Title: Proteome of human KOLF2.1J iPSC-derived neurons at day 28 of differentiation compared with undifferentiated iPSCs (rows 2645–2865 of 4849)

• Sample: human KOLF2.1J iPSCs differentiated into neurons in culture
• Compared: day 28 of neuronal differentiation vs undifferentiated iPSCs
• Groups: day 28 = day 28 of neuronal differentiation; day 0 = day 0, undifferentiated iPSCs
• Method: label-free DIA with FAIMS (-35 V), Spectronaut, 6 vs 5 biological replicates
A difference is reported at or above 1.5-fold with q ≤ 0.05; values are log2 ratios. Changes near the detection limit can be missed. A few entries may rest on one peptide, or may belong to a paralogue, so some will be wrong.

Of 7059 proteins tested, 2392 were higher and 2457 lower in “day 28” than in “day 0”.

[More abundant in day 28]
gene name	name	log2 ratio	consistent replicates	q
TUSC3	Dolichyl-diphosphooligosaccharide--protein glycosyltransferase subunit TUSC3	+1.7	4/4	0.0001
DCTN1	Dynactin subunit 1	+1.7	6/6	3e-10
SHD	SH2 domain-containing adapter protein D	+1.7	6/6	0.002
PRKX	cAMP-dependent protein kinase catalytic subunit PRKX	+1.7	6/6	9e-05
ATP5MK	ATP synthase F(0) complex subunit k, mitochondrial	+1.7	6/6	6e-07
SH3BP5L	SH3 domain-binding protein 5-like	+1.7	6/6	1e-07
CACNA2D2	Voltage-dependent calcium channel subunit alpha-2/delta-2	+1.7	6/6	5e-07
REEP5	Receptor expression-enhancing protein 5	+1.7	6/6	1e-08
APBA2	Amyloid-beta A4 precursor protein-binding family A member 2	+1.7	6/6	3e-07
KIRREL2	Kin of IRRE-like protein 2	+1.7	5/5	0.02
BRAF	Serine/threonine-protein kinase B-raf	+1.7	6/6	5e-06
SH3KBP1	SH3 domain-containing kinase-binding protein 1	+1.7	6/6	0.0002
MTO1	5-taurinomethyluridine-[tRNA] synthase subunit MTO1, mitochondrial	+1.7	6/6	0.001
ACADS	Short-chain specific acyl-CoA dehydrogenase, mitochondrial	+1.7	6/6	9e-07
PCNX3	Pecanex-like protein 3	+1.7	6/6	0.006
NUMBL	Numb-like protein	+1.7	6/6	1e-08
TMCC1	Transmembrane and coiled-coil domains protein 1	+1.7	5/6	0.03
PTPRE	Receptor-type tyrosine-protein phosphatase epsilon	+1.7	6/6	0.0003
KATNB1	Katanin p80 WD40 repeat-containing subunit B1	+1.7	6/6	9e-10
GFOD2	Glucose-fructose oxidoreductase domain-containing protein 2	+1.7	6/6	6e-05
SDCBP	Syntenin-1	+1.7	6/6	2e-11
DOP1B	Protein DOP1B	+1.7	6/6	5e-06
EXOC8	Exocyst complex component 8	+1.7	6/6	3e-11
RNH1	Ribonuclease inhibitor	+1.7	6/6	2e-10
MYO10	Unconventional myosin-X	+1.7	6/6	3e-07
DYNLRB1	Dynein light chain roadblock-type 1	+1.7	6/6	0.0001
LETM1	Mitochondrial proton/calcium exchanger protein	+1.7	6/6	3e-10
H1-10	Histone H1.10	+1.7	6/6	0.007
PANK4	4'-phosphopantetheine phosphatase	+1.7	6/6	3e-08
WDFY3	WD repeat and FYVE domain-containing protein 3	+1.7	6/6	3e-08
CFAP410	Cilia- and flagella-associated protein 410	+1.7	6/6	4e-08
TUBB4B	Tubulin beta-4B chain	+1.7	6/6	4e-06
RABGAP1	Rab GTPase-activating protein 1	+1.7	6/6	4e-07
IRGQ	Immunity-related GTPase family Q protein	+1.7	6/6	1e-07
KLC4	Kinesin light chain 4	+1.7	6/6	2e-09
RAC1	Ras-related C3 botulinum toxin substrate 1	+1.7	6/6	2e-11
PLD3	5'-3' exonuclease PLD3	+1.7	6/6	1e-11
PANX1	Pannexin-1	+1.7	6/6	2e-06
MAP2K4	Dual specificity mitogen-activated protein kinase kinase 4	+1.7	6/6	1e-10
ADARB1	Double-stranded RNA-specific editase 1	+1.7	6/6	0.0001
ISL2	Insulin gene enhancer protein ISL-2	+1.7	6/6	0.0009
DIS3L2	DIS3-like exonuclease 2	+1.7	6/6	5e-10
TTC5	Tetratricopeptide repeat protein 5	+1.7	6/6	7e-10
MOB2	MOB kinase activator 2	+1.7	5/5	1e-05
SRI	Sorcin	+1.7	2/2	0.0005
TMTC2	Protein O-mannosyl-transferase TMTC2	+1.7	6/6	1e-07
UCHL1	Ubiquitin carboxyl-terminal hydrolase isozyme L1	+1.7	6/6	6e-07
FKBP1B	Peptidyl-prolyl cis-trans isomerase FKBP1B	+1.7	6/6	0.0009
ZNF512	Zinc finger protein 512	+1.7	6/6	5e-05
SH3GLB1	Endophilin-B1	+1.7	6/6	4e-09
PLEKHO1	Pleckstrin homology domain-containing family O member 1	+1.7	6/6	0.0001
THEM4	Acyl-coenzyme A thioesterase THEM4	+1.7	6/6	6e-08
SACS	Sacsin	+1.7	6/6	5e-09
VPS50	Syndetin	+1.7	6/6	2e-10
ASRGL1	Isoaspartyl peptidase/L-asparaginase	+1.7	6/6	7e-06
PPTC7	Protein phosphatase PTC7 homolog	+1.7	6/6	0.001
SRC	Proto-oncogene tyrosine-protein kinase Src	+1.7	6/6	4e-10
TRPM4	Transient receptor potential cation channel subfamily M member 4	+1.7	6/6	0.005
OGFRL1	Opioid growth factor receptor-like protein 1	+1.6	5/5	0.0005
DUSP19	Dual specificity protein phosphatase 19	+1.6	6/6	1e-06
PITPNA	Phosphatidylinositol transfer protein alpha isoform	+1.6	6/6	9e-05
CAMSAP3	Calmodulin-regulated spectrin-associated protein 3	+1.6	6/6	8e-10
ELAC1	Zinc phosphodiesterase ELAC protein 1	+1.6	6/6	6e-06
LIPG	Endothelial lipase	+1.6	6/6	5e-05
COTL1	Coactosin-like protein	+1.6	6/6	0.006
OXCT1	Succinyl-CoA:3-ketoacid coenzyme A transferase 1, mitochondrial	+1.6	6/6	8e-07
SHF	Src homology 2 domain containing F	+1.6	5/5	4e-06
ARMCX3	Armadillo repeat-containing X-linked protein 3	+1.6	6/6	3e-08
KDM4C	Lysine-specific demethylase 4C	+1.6	3/3	0.0005
ATP6V0D1	V-type proton ATPase subunit d 1	+1.6	6/6	2e-08
PLPP7	Inactive phospholipid phosphatase 7	+1.6	3/3	0.0004
RABGEF1	Rab5 GDP/GTP exchange factor	+1.6	6/6	1e-08
MAOB	Amine oxidase [flavin-containing] B	+1.6	6/6	4e-05
ABHD16A	Phosphatidylserine lipase ABHD16A	+1.6	6/6	3e-07
CERS6	Ceramide synthase 6	+1.6	5/5	0.0005
MYADM	Myeloid-associated differentiation marker	+1.6	6/6	4e-05
MYEF2	Myelin expression factor 2	+1.6	6/6	1e-11
MSANTD7	Myb/SANT-like DNA-binding domain-containing protein 7	+1.6	6/6	2e-05
C2CD4C	C2 calcium-dependent domain-containing protein 4C	+1.6	6/6	9e-06
PIP5K1C	Phosphatidylinositol 4-phosphate 5-kinase type-1 gamma	+1.6	6/6	6e-08
VPS53	Vacuolar protein sorting-associated protein 53 homolog	+1.6	6/6	0.0001
AP2S1	AP-2 complex subunit sigma	+1.6	6/6	5e-06
MARK3	MAP/microtubule affinity-regulating kinase 3	+1.6	6/6	6e-09
CRTC1	CREB-regulated transcription coactivator 1	+1.6	6/6	0.0001
CRBN	Protein cereblon	+1.6	6/6	8e-10
TMEM126A	Transmembrane protein 126A	+1.6	6/6	1e-06
PTPN9	Tyrosine-protein phosphatase non-receptor type 9	+1.6	6/6	5e-11
ZNF608	Zinc finger protein 608	+1.6	6/6	8e-09
AP2M1	AP-2 complex subunit mu	+1.6	6/6	4e-09
FAM169A	Soluble lamin-associated protein of 75 kDa	+1.6	6/6	1e-08
USP27X	Ubiquitin carboxyl-terminal hydrolase 27	+1.6	6/6	0.02
CAMSAP1	Calmodulin-regulated spectrin-associated protein 1	+1.6	6/6	3e-08
ABCB8	Mitochondrial potassium channel ATP-binding subunit	+1.6	6/6	0.002
PREPL	Prolyl endopeptidase-like	+1.6	6/6	2e-09
SPRY4	Protein sprouty homolog 4	+1.6	6/6	2e-06
RALA	Ras-related protein Ral-A	+1.6	6/6	5e-11
TBCK	TBC domain-containing protein kinase-like protein	+1.6	6/6	2e-09
TRAPPC6B	Trafficking protein particle complex subunit 6B	+1.6	4/5	0.009
SUCLG1	Succinate--CoA ligase [ADP/GDP-forming] subunit alpha, mitochondrial	+1.6	6/6	2e-11
SLC44A2	Choline transporter-like protein 2	+1.6	6/6	3e-08
PRUNE2	Protein prune homolog 2	+1.6	6/6	8e-07
MAP4K5	Mitogen-activated protein kinase kinase kinase kinase 5	+1.6	6/6	8e-08
SCARB2	Lysosome membrane protein 2	+1.6	6/6	6e-06
HSPA1L	Heat shock 70 kDa protein 1-like	+1.6	6/6	0.0003
SLC25A25	Mitochondrial adenyl nucleotide antiporter SLC25A25	+1.6	6/6	3e-06
KDM3B	Lysine-specific demethylase 3B	+1.6	6/6	6e-11
ACBD5	Acyl-CoA-binding domain-containing protein 5	+1.6	6/6	5e-06
CCDC88A	Girdin	+1.6	6/6	8e-09
GGPS1	Geranylgeranyl pyrophosphate synthase	+1.6	6/6	2e-05
RNF123	E3 ubiquitin-protein ligase RNF123	+1.6	6/6	1e-06
MPC2	Mitochondrial pyruvate carrier 2	+1.6	6/6	1e-05

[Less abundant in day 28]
gene	name	log2 ratio	consistent replicates	q
BID	BH3-interacting domain death agonist	-1.4	4/4	0.0002
KANSL3	KAT8 regulatory NSL complex subunit 3	-1.4	5/5	7e-05
ANOS1	Anosmin-1	-1.4	5/6	0.01
METTL3	N(6)-adenosine-methyltransferase catalytic subunit METTL3	-1.4	6/6	2e-10
FDFT1	Squalene synthase	-1.4	6/6	5e-11
TEAD3	Transcriptional enhancer factor TEF-5	-1.4	5/5	1e-06
SAP130	Sin3A associated protein 130	-1.4	6/6	5e-07
SNX5	Sorting nexin-5	-1.4	6/6	4e-08
RPL12	Large ribosomal subunit protein uL11	-1.4	6/6	2e-10
PKP4	Plakophilin-4	-1.4	6/6	2e-06
DIAPH1	Protein diaphanous homolog 1	-1.4	6/6	4e-10
NADSYN1	Glutamine-dependent NAD(+) synthetase	-1.4	5/5	0.002
SENP6	Sentrin-specific protease 6	-1.4	5/5	5e-05
BZW2	eIF5-mimic protein 1	-1.4	6/6	0.0003
RPS24	Small ribosomal subunit protein eS24	-1.4	6/6	7e-05
PTRH2	Peptidyl-tRNA hydrolase 2, mitochondrial	-1.4	6/6	0.0008
STAT2	Signal transducer and activator of transcription 2	-1.4	6/6	0.002
HNRNPAB	Heterogeneous nuclear ribonucleoprotein A/B	-1.4	6/6	3e-07
LRWD1	Leucine-rich repeat and WD repeat-containing protein 1	-1.4	6/6	6e-07
SPATS2L	SPATS2-like protein	-1.4	6/6	2e-08
SRRT	Serrate RNA effector molecule homolog	-1.4	6/6	4e-10
MRPS9	Small ribosomal subunit protein uS9m	-1.4	6/6	3e-07
ARAP3	Arf-GAP with Rho-GAP domain, ANK repeat and PH domain-containing protein 3	-1.4	5/5	9e-06
SLC33A1	Acetyl-coenzyme A transporter 1	-1.4	5/5	0.0002
SCD	Stearoyl-CoA desaturase	-1.4	6/6	0.0004
EIF3C	Eukaryotic translation initiation factor 3 subunit C	-1.4	6/6	9e-11
IRF2BPL	Probable E3 ubiquitin-protein ligase IRF2BPL	-1.4	6/6	6e-08
RECQL	ATP-dependent DNA helicase Q1	-1.4	6/6	5e-05
MGAT2	Alpha-1,6-mannosyl-glycoprotein 2-beta-N-acetylglucosaminyltransferase	-1.4	6/6	3e-05
SNTB2	Beta-2-syntrophin	-1.4	5/5	6e-05
HYCC1	Hyccin	-1.4	3/3	0.0001
ZBED5	Zinc finger BED domain-containing protein 5	-1.4	2/2	0.001
TRIM24	Transcription intermediary factor 1-alpha	-1.4	6/6	0.0003
MAD1L1	Mitotic spindle assembly checkpoint protein MAD1	-1.4	6/6	2e-06
INTS6	Integrator complex subunit 6	-1.4	6/6	2e-05
MRE11	Double-strand break repair protein MRE11	-1.4	6/6	6e-11
PSMG2	Proteasome assembly chaperone 2	-1.4	6/6	3e-05
TPR	Nucleoprotein TPR	-1.4	6/6	3e-08
GCDH	Glutaryl-CoA dehydrogenase, mitochondrial	-1.4	5/5	0.0002
PHF8	Histone lysine demethylase PHF8	-1.4	6/6	4e-06
ZC3H11A	Zinc finger CCCH domain-containing protein 11A	-1.4	6/6	6e-08
NFATC2IP	NFATC2-interacting protein	-1.4	6/6	0.002
PRDX6	Peroxiredoxin-6	-1.4	6/6	3e-06
ITPRIP	Inositol 1,4,5-trisphosphate receptor-interacting protein	-1.4	5/5	0.0005
PSRC1	Proline/serine-rich coiled-coil protein 1	-1.4	6/6	0.008
CDK5RAP3	CDK5 regulatory subunit-associated protein 3	-1.4	5/5	0.0002
ZBTB48	Zinc finger and BTB domain-containing protein 48	-1.4	2/2	0.001
PLOD1	Procollagen-lysine,2-oxoglutarate 5-dioxygenase 1	-1.4	6/6	4e-06
RPS4Y1	Small ribosomal subunit protein eS4, Y isoform 1	-1.4	6/6	1e-05
KLHL7	Kelch-like protein 7	-1.4	6/6	0.0002
LAS1L	Ribosomal biogenesis protein LAS1L	-1.4	6/6	6e-10
CCNL2	Cyclin-L2	-1.4	6/6	0.0006
SYMPK	Symplekin	-1.4	6/6	9e-08
SMC1A	Structural maintenance of chromosomes protein 1A	-1.4	6/6	7e-09
ESYT1	Extended synaptotagmin-1	-1.4	6/6	4e-09
ASPH	Aspartyl/asparaginyl beta-hydroxylase	-1.4	6/6	8e-06
AKT1S1	Proline-rich AKT1 substrate 1	-1.4	5/5	1e-05
PDCD10	Programmed cell death protein 10	-1.4	6/6	9e-06
GTF3C4	General transcription factor 3C polypeptide 4	-1.4	6/6	5e-07
LRPAP1	Alpha-2-macroglobulin receptor-associated protein	-1.4	6/6	0.0002
RBM45	RNA-binding protein 45	-1.4	5/5	0.008
SET	Protein SET	-1.4	6/6	0.0007
TRIP4	Activating signal cointegrator 1	-1.4	6/6	0.0006
SMPD4	Sphingomyelin phosphodiesterase 4	-1.4	6/6	3e-09
CHD8	Chromodomain-helicase-DNA-binding protein 8	-1.4	6/6	2e-07
EIF4A1	Eukaryotic initiation factor 4A-I	-1.4	6/6	1e-08
PSME2	Proteasome activator complex subunit 2	-1.4	6/6	0.007
ASB6	Ankyrin repeat and SOCS box protein 6	-1.4	3/3	0.001
UBE3D	E3 ubiquitin-protein ligase E3D	-1.4	4/4	0.0004
CHD4	Chromodomain-helicase-DNA-binding protein 4	-1.4	6/6	8e-08
CPSF1	Cleavage and polyadenylation specificity factor subunit 1	-1.4	6/6	1e-09
EDRF1	Erythroid differentiation-related factor 1	-1.4	6/6	9e-06
EIF2AK2	Interferon-induced, double-stranded RNA-activated protein kinase	-1.4	6/6	2e-08
YY1	Transcriptional repressor protein YY1	-1.3	6/6	2e-06
BTAF1	TATA-binding protein-associated factor 172	-1.3	6/6	0.004
USP39	Ubiquitin carboxyl-terminal hydrolase 39	-1.3	6/6	2e-07
PCF11	Pre-mRNA cleavage complex 2 protein Pcf11	-1.3	5/5	5e-05
IVNS1ABP	Influenza virus NS1A-binding protein	-1.3	6/6	9e-08
SRFBP1	Serum response factor-binding protein 1	-1.3	5/5	3e-06
TCEA1	Transcription elongation factor A protein 1	-1.3	6/6	2e-10
EIF1AD	Probable RNA-binding protein EIF1AD	-1.3	6/6	0.006
RSU1	Ras suppressor protein 1	-1.3	6/6	2e-08
ZNF384	Zinc finger protein 384	-1.3	6/6	3e-06
PISD	Phosphatidylserine decarboxylase proenzyme, mitochondrial	-1.3	6/6	2e-05
HSP90B1	Endoplasmin	-1.3	6/6	2e-06
LENG8	Leukocyte receptor cluster member 8	-1.3	6/6	5e-08
SMC6	Structural maintenance of chromosomes protein 6	-1.3	6/6	2e-05
SRCAP	Helicase SRCAP	-1.3	6/6	3e-06
MED24	Mediator of RNA polymerase II transcription subunit 24	-1.3	6/6	1e-06
SUPT4H1	Transcription elongation factor SPT4	-1.3	5/5	8e-05
CTR9	RNA polymerase-associated protein CTR9 homolog	-1.3	6/6	4e-07
CDON	Cell adhesion molecule-related/down-regulated by oncogenes	-1.3	5/5	0.0007
NOP10	H/ACA ribonucleoprotein complex subunit 3	-1.3	6/6	0.0004
NUMA1		-1.3	6/6	3e-10
PRMT1	Protein arginine N-methyltransferase 1	-1.3	6/6	1e-10
SCLY	Selenocysteine lyase	-1.3	6/6	3e-06
RPS9	Small ribosomal subunit protein uS4	-1.3	6/6	2e-07
USP25	Ubiquitin carboxyl-terminal hydrolase 25	-1.3	6/6	0.008
NOSIP	Nitric oxide synthase-interacting protein	-1.3	6/6	2e-08
PDCD2	Programmed cell death protein 2	-1.3	6/6	1e-06
NACA	Nascent polypeptide-associated complex subunit alpha, muscle-specific form	-1.3	6/6	7e-06
UGP2	UTP--glucose-1-phosphate uridylyltransferase	-1.3	6/6	2e-10
SLC31A1	High affinity copper uptake protein 1	-1.3	2/2	0.005
YBX2	Y-box-binding protein 2	-1.3	6/6	1e-07
RBM42	RNA-binding protein 42	-1.3	6/6	1e-06
DUS3L	tRNA-dihydrouridine(47) synthase [NAD(P)(+)]-like	-1.3	6/6	2e-06
PDCL3	Phosducin-like protein 3	-1.3	6/6	1e-05
GTF2I	General transcription factor II-I	-1.3	6/6	2e-10
ACAP2	Arf-GAP with coiled-coil, ANK repeat and PH domain-containing protein 2	-1.3	4/4	7e-05
AFG2A	ATPase family gene 2 protein homolog A	-1.3	6/6	6e-08